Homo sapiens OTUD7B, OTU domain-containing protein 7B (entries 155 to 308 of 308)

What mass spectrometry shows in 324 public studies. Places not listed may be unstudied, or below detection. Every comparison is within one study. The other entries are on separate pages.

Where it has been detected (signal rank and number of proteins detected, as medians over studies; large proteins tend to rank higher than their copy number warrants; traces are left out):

• testis [no. 3900 of 5700 (1 study)]
• Caco-2 cells [no. 4400 of 7400 (1 study)]
• trophectoderm-like cells [no. 4800 of 8600 (1 study)]
• MIA PaCa-2 cells [no. 4200 of 6800 (5 studies, 3100 to 5600)]
• medulloblastoma [no. 4500 of 7700 (2 studies, 4000 to 5000)]
• A549 cells (Homo sapiens with Simian adenovirus Y25 with Severe acute respiratory syndrome coronavirus 2) [no. 4100 of 6400 (1 study)]
• VCaP cells [no. 4300 of 7100 (1 study)]
• HT-29 cells [no. 4700 of 8300 (4 studies, 3300 to 5500)]
• Panc 10.05 cells [no. 3800 of 5500 (1 study)]
• valve interstitial cells [no. 4500 of 7600 (1 study)]
• GP2d cells [no. 4200 of 6700 (1 study)]
• Hep3B2.1-7 cells [no. 4200 of 6600 (1 study)]
• LS180 cells [no. 5400 of 11000 (1 study)]
• OECM-1 cells [no. 4300 of 6700 (1 study)]
• HT-1080 cells [no. 4800 of 8500 (2 studies, 4000 to 5600)]
• liver [no. 4100 of 6100 (3 studies, 1200 to 5300)]
• Ewing sarcoma cells [no. 4500 of 7300 (1 study)]
• cultured adipocytes [no. 4100 of 6000 (1 study)]
• MFM223 and MDA-MB-231 cells [no. 4400 of 6900 (1 study)]
• colon cancer cells [no. 4200 of 6100 (1 study)]
• Ishikawa cells [no. 4400 of 6800 (1 study)]
• cultured cancer cells [no. 4900 of 8300 (1 study)]
• jejunal enterocytes [no. 4200 of 6200 (1 study)]
• 1321N1 cells [no. 5600 of 11000 (1 study)]
• CD4+ T cells [no. 4700 of 7700 (2 studies, 4300 to 5100)]
• 293T cells (Homo sapiens with Severe acute respiratory syndrome coronavirus 2) [no. 4700 of 7600 (1 study)]
• fibroblasts (Homo sapiens with Human betaherpesvirus 5) [no. 4500 of 6900 (1 study)]
• 293T cells [no. 4800 of 7600 (1 study)]
• NCI-H2030 cells [no. 4900 of 7900 (1 study)]
• PANC-1 cells [no. 5000 of 8200 (2 studies, 4800 to 5200)]
• retinal pigment epithelium [no. 4700 of 7100 (1 study)]
• pancreatic tumor [no. 5000 of 8200 (2 studies, 4900 to 5200)]
• DLD-1 cells [no. 5300 of 9300 (2 studies, 5100 to 5600)]
• colon goblet cells [no. 4600 of 6800 (1 study)]
• dermal microvascular endothelial cells [no. 4500 of 6500 (1 study)]
• Huh7 cells (Homo sapiens with Severe acute respiratory syndrome coronavirus 2) [no. 4900 of 7600 (1 study)]
• medulloblastoma tumor [no. 5100 of 8300 (1 study)]
• iPSC-derived astrocytes [no. 4600 of 6900 (3 studies, 4500 to 4700)]
• SNU-423 cells [no. 4500 of 6600 (1 study)]
• LS1034 cells [no. 5000 of 7900 (1 study)]
• Calu-3 cells (Homo sapiens with Severe acute respiratory syndrome coronavirus 2) [no. 4800 of 7400 (3 studies, 4400 to 4900)]
• RC-K8 cells [no. 5000 of 7800 (1 study)]
• Flp-In T-REx 293 cells [no. 5100 of 8300 (1 study)]
• LNCaP cells [no. 4600 of 6600 (3 studies, 3800 to 4900)]
• A431 cells [no. 5000 of 8000 (2 studies, 4700 to 5400)]
• lymphoma cell lines [no. 5400 of 9100 (1 study)]
• Calu-3 cells [no. 4900 of 7400 (2 studies, 4800 to 5100)]
• HAP1 cells [no. 4800 of 7100 (3 studies, 4700 to 4900)]
• BE(2)-C cells [no. 4900 of 7400 (1 study)]
• lentoid bodies [no. 5400 of 8700 (1 study)]
• iPSC-derived astrocytes (Homo sapiens with JC polyomavirus) [no. 5000 of 7600 (1 study)]
• dermal fibroblasts [no. 5000 of 7500 (2 studies, 4400 to 5600)]
• NCI-H660 cells [no. 5600 of 9500 (1 study)]
• blood outgrowth endothelial cells [no. 5300 of 8300 (1 study)]
• aortic endothelial cells [no. 5400 of 8600 (1 study)]
• HUVEC [no. 5600 of 8900 (2 studies, 5500 to 5600)]
• IMR-90 cells [no. 5200 of 7500 (1 study)]
• SW1463 cells [no. 5600 of 8600 (1 study)]
• TT cells [no. 5400 of 8100 (1 study)]
• HMC3 cells [no. 5400 of 8200 (1 study)]
• LPS141 cells [no. 5500 of 8200 (1 study)]
• SW480 cells [no. 5600 of 8500 (3 studies, 4300 to 5800)]
• lung endothelial cells [no. 5700 of 8500 (1 study)]
• NALM-6 cells [no. 5600 of 8100 (1 study)]
• HEK293 Flp-In cells [no. 5700 of 8400 (1 study)]
• liver endothelial cells [no. 5700 of 8400 (1 study)]
• kidney endothelial cells [no. 5800 of 8500 (1 study)]
• cardiac endothelial cells [no. 5800 of 8400 (1 study)]
• HepG2 cells [no. 6000 of 8900 (2 studies, 5700 to 6300)]
• brain endothelial cells [no. 5900 of 8500 (1 study)]
• colorectal tumor [no. 6400 of 10000 (1 study)]
• Merkel cell carcinoma xenograft tumor (Homo sapiens with Mus musculus) [no. 7100 of 11000 (1 study)]

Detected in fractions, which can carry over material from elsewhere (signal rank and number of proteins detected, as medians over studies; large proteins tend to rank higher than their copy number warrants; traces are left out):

• spinal cord, synaptoneurosomes [no. 1200 of 5500 (1 study)]
• brain white matter, myelin [no. 1300 of 4600 (1 study)]

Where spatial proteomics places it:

• cytosol [NCI-H2009 cells, HEK293 cells, SGBS preadipocytes]

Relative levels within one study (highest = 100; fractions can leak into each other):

• HCC1599 cells 100, HCC2157 cells 80, MDA-MB-453 cells 70, BT-549 cells 49, down to HCC1937 cells 35
• A375 cells 100, G-361 cells 96, SK-MEL-3 cells 83, SH-4 cells 81, down to RPMI-7951 cells 34
• CCRF-CEM cells 100, TALL-104 cells 99, CCRF-HSB-2 cells 92, CCRF-SB cells 91, down to COG-LL-394h cells 14
• SK-N-AS cells 100, HEK293T cells 72, CAL-33 cells 72, Jurkat cells 17
• HuH-1 cells 100, Hep3B cells 68, PLC/PRF/5 cells 64, SNU-182 cells 55, down to SNU-387 cells 16
• SK-MEL-2 cells 100, NCI-H1975 cells 56, MCF7 cells 51, BLM cells 49, down to Jurkat cells 9
• SW1990 cells 100, MIA PaCa-2 cells 53, HPAC cells 40, AsPC-1 cells 35, down to PANC-1 cells 27
• HuH-1 cells 100, Hep3B cells 68, PLC/PRF/5 cells 63, SNU-182 cells 55, down to SNU-387 cells 16
• fractions of neural stem cells: cytosol 100, whole 86, nucleus 49

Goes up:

• primary B cells isolated from human peripheral blood and cultured | EBV infection (2 days) vs uninfected | 1.9-fold (n=3)
• primary B cells isolated from human peripheral blood and cultured | EBV infection (4 days) vs uninfected | 3.8-fold (n=3)
• primary B cells isolated from human peripheral blood and cultured | EBV infection (7 days) vs uninfected | 4.8-fold (n=3)
• primary B cells isolated from human peripheral blood and cultured | EBV infection (14 days) vs uninfected | 6.1-fold (n=3)
• primary B cells isolated from human peripheral blood and cultured | EBV infection (28 days) vs uninfected | 6-fold (n=3)
• cultured human cells | FBL knockdown vs scrambled control, 48 h | 1.3-fold (n=3)
• human gingival fibroblasts cultured in vitro | HSV-1 infection 36 h vs 0 h | 2.5-fold (n=3)
• human gingival fibroblasts cultured in vitro | HSV-1 infection 48 h vs 0 h | 3.7-fold (n=3)
• human gingival fibroblasts cultured in vitro | HSV-1 infection 72 h vs 0 h | 3.1-fold (n=3)
• human HFF-1 foreskin fibroblasts | HCMV infection (48 h) vs mock, in ZAP knockout cells | 1.8-fold (n=4)
• human HL-60 acute myeloid leukemia cells | venetoclax-azacitidine resistant subline vs parental | 2.1-fold (n=4)
• human HT-1080 fibrosarcoma cells | elesclomol with CuCl2 vs vehicle (DMSO) | 1.3-fold (n=3)
• human iPSC-derived cells carrying doxycycline-inducible NGN2, cultured feeder-free | day 14 of neuronal induction vs undifferentiated iPSCs | 1.7-fold (n=3)
• human induced pluripotent stem cells differentiated into keratinocytes in culture | day 17 of differentiation vs day 0 | 1.7-fold (n=5)
• liver tissue from patients with hepatocellular carcinoma | hepatocellular carcinoma tumor vs adjacent non-tumor tissue | 2.7-fold (n=124)
• human LNCaP cells grown in charcoal-stripped serum medium | 10 nM R1881 vs ethanol vehicle | 2.1-fold (n=3)
• IL-2 expanded human MAIT cells isolated from blood and cultured | stimulation (anti-CD3/CD28, IL-12, IL-18, 18 h) vs IL-2 only | 1.5-fold (n=4)
• human MCF7 breast cancer cells | STARD7 shRNA knockdown vs control shRNA | 1.7-fold (n=3)
• human MHH-ES-1 Ewing sarcoma cells with doxycycline-inducible EWSR1-FLI1 shRNA | doxycycline-induced EWSR1-FLI1 knockdown vs untreated | 1.7-fold (n=3)
• human SH-SY5Y neuroblastoma cells | differentiation for 10 days vs undifferentiated, wild type | 1.6-fold (n=3)
• human VCaP prostate cancer cells after 2 days in hormone-deprived medium | 1 nM R1881 for 14 h vs DMSO | 3-fold (n=3)
• human VCaP prostate cancer cells after 2 days in hormone-deprived medium | 1 nM R1881 for 28 h vs DMSO | 2.7-fold (n=3)

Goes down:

• human 22Rv1 prostate cancer cells vs human RWPE-1 benign prostate epithelial cells | 22Rv1 prostate cancer cells vs benign RWPE-1 cells, both in MEM | 1.7-fold (n=3)
• 10-week cortical organoids differentiated from human induced pluripotent stem cells vs human induced pluripotent stem cells (UCLiOO017-A-1 line) | cortical organoids (IDMA medium) vs undifferentiated iPSCs | 2-fold (n=3)
• human HEK293T cells | cysteine-free medium vs complete medium (24 h) | 1.5-fold (n=4)
• human induced pluripotent stem cells 201B7 vs human dermal fibroblasts HDF1388 in culture | iPSC 201B7 vs parental dermal fibroblasts | 1.6-fold (n=3)
• human KOLF2.1J iPSCs differentiated into neurons in culture | day 7 of neuronal differentiation vs undifferentiated iPSCs | 1.6-fold (n=5)
• human KOLF2.1J iPSCs differentiated into neurons in culture | day 14 of neuronal differentiation vs undifferentiated iPSCs | 1.7-fold (n=5)
• human KOLF2.1J iPSCs differentiated into neurons in culture | day 21 of neuronal differentiation vs undifferentiated iPSCs | 1.7-fold (n=5)
• human NGN3-inducible iPSC-derived neurons (NGN3m line) differentiated in culture | day 5 vs day 3 of doxycycline-induced NGN3 differentiation | quantified only in Day 3 (n=3)
• NP-40-soluble proteins of human K562 cells | heat shock (0 h recovery) vs mock shock | 1.3-fold (n=3)
• human PaTu-8902 pancreatic cancer cells | 500 nM brequinar (7 days) vs DMSO | 1.4-fold (n=3)
• human PaTu-8988T pancreatic cancer cells | 5 uM brequinar (24 h) vs DMSO | 1.3-fold (n=3)
• human SH-SY5Y neuroblastoma cells | retinoic acid then retinoic acid plus TPA in 10% FBS for 6 days vs undifferentiated | 1.6-fold (n=3)
• tissue-engineered human veins | reconditioning with whole blood vs decellularized | 1.6-fold (n=15)

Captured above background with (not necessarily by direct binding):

• PhastID proximity-labeling streptavidin pull-downs from human A549 cells | KRAS G12D PhastID pull-down vs no-bait control | 3.9-fold (n=3)
• anti-HA pull-downs of lysate from human BT549 breast cancer cells | HA-Ub-VME probe pull-down vs no-probe control | 35-fold (n=2)
• affinity enrichments from human HEK293 cell extracts | ubiquitin bait vs empty beads | quantified only in Ub (n=3)
• affinity enrichments from human HEK293 cell extracts | pS65-ubiquitin bait vs empty beads | quantified only in pUb (n=3)
• affinity enrichments from human HEK293 cell extracts | non-hydrolyzable pS65-ubiquitin bait vs empty beads | quantified only in nh-pUb (n=3)
• streptavidin pull-downs of miniTurbo proximity labelling in human Flp-In T-REx 293 cells | LYN-miniTurbo pull-down vs GFP-miniTurbo, both DMSO | 3.6-fold (n=3)

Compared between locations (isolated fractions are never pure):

• Homo sapiens CD4+ T cells | nucleus vs cytosol, resting cells | 2-fold lower (n=3)
• laser-microdissected epithelial cells from human fallopian tube lesions and high-grade serous carcinoma | FOXJ1-positive vs FOXJ1-negative epithelium | 1.5-fold higher (n=25)
• Homo sapiens | fibroblasts vs iPSCs | 1.4-fold higher (n=3)
• Homo sapiens | foreskin fibroblasts vs H9 embryonic stem cells | 1.5-fold higher (n=3)
• human neural stem cells | nucleus vs whole cell input | 1.6-fold lower (n=4)
• human neural stem cells | nucleus vs cytosol | 2.1-fold lower (n=4)
• Homo sapiens | RKO cells vs iPSCs | 1.3-fold higher (n=3)

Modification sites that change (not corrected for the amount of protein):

• K505 acetylation (Q6GQQ9): human HAP1 cells | MS-275 (3 µM, 24 h) vs untreated | 1.9-fold higher (n=3)
• S100 phosphorylation (Q6GQQ9): human BT-474 cells | 10% serum (10 min) vs untreated | 2.6-fold lower (n=4)
• S100 phosphorylation (Q6GQQ9): human DLD-1 cells | 10% serum (10 min) vs untreated | 1.9-fold lower (n=4)
• S100 phosphorylation (Q6GQQ9): human ML-1 cells | 10% serum (10 min) vs untreated | 1.5-fold lower (n=4)
• S100 phosphorylation (Q6GQQ9): differentiated human SGBS adipocytes at day 12 | 2 µM rosiglitazone vs solvent control | 5.6-fold higher (n=4)
• S100 phosphorylation (Q6GQQ9): human SW-480 colorectal adenocarcinoma cells | LB-100 (4 µM, 12 h) vs untreated | 4.2-fold higher (n=4)
• S104 phosphorylation (Q6GQQ9): human ML-1 cells | 10% serum (10 min) vs untreated | 17-fold higher (n=4)
• S449 phosphorylation (Q6GQQ9): human cardiac myocytes (HCM) in culture | 10% serum (10 min) vs untreated | 2.2-fold higher (n=4)
• S449 phosphorylation (Q6GQQ9): human retinal pigment epithelial cells | okadaic acid vs untreated | 1.4-fold higher (n=3)
• S464 phosphorylation (Q6GQQ9): human retinal pigment epithelial cells | USP7 inhibitor (4 h) vs untreated | 1.5-fold lower (n=2)
• S464 phosphorylation (Q6GQQ9): human retinal pigment epithelial cells | okadaic acid vs untreated | 1.6-fold lower (n=3)
• S467 phosphorylation (Q6GQQ9): human foreskin fibroblast HFF-1 cells | monkeypox virus infection (24 h) vs mock | 1.7-fold higher (n=5)
• S467 phosphorylation (Q6GQQ9): human retinal pigment epithelial cells | USP7 inhibitor (4 h) vs untreated | 1.5-fold lower (n=2)
• S467 phosphorylation (Q6GQQ9): human retinal pigment epithelial cells | okadaic acid vs untreated | 1.7-fold lower (n=3)
• S467 phosphorylation (Q6GQQ9): human SW837 colorectal cancer cells | MRTX1257 (72 h) vs DMSO | 1.7-fold higher (n=4)
• S474 phosphorylation (Q6GQQ9): human PANC-1 pancreatic carcinoma cells | vvDD-IL2 vaccinia virus infection vs mock | 1.8-fold lower (n=4)
• S745 phosphorylation (Q6GQQ9): human BT-474 cells | 10% serum (10 min) vs untreated | 11-fold lower (n=4)
• S745 phosphorylation (Q6GQQ9): human HaCaT cells | 10% serum (10 min) vs untreated | 5.8-fold lower (n=4)
• S745 phosphorylation (Q6GQQ9): human ML-1 cells | 10% serum (10 min) vs untreated | 11-fold lower (n=4)
• T547 phosphorylation (Q6GQQ9): human cardiac myocytes (HCM) in culture | 10% serum (10 min) vs untreated | 2.4-fold lower (n=4)
• T547 phosphorylation (Q6GQQ9): human D425 medulloblastoma cells | Prostetin (250 nM, 1 h) vs DMSO, both stimulated with bFGF | 4.3-fold lower (n=3)
• T547 phosphorylation (Q6GQQ9): human DLD-1 cells | 10% serum (10 min) vs untreated | 2.7-fold lower (n=4)